Lactamase_B domain-containing protein (LACTB2), Cavia porcellus

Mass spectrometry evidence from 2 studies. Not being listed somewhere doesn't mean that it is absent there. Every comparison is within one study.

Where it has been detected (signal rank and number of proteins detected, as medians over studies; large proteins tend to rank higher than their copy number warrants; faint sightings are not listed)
- choroid	no. 2200 of 6700 (1 study)
- retina	no. 3300 of 6600 (1 study)

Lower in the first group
- aortic constriction plus isoproterenol heart failure vs sham control [left ventricle free wall of guinea pig hearts]: 1.4× (n=4)